## ATP6V0D1 – V-type proton ATPase subunit, Canis lupus [A0A8C0YZP4]

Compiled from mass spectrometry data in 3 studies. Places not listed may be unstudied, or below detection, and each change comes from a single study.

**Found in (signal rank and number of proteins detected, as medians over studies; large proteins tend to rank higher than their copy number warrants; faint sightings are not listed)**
  endothelial colony-forming cells; rank 1500 of 7200 (1 study)
  mammary tumor; rank 1200 of 2000 (1 study)

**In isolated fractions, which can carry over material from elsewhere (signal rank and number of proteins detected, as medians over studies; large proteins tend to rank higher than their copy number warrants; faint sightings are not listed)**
  dog uterine stromal cells, extracellular vesicles; rank 520 of 2200 (1 study)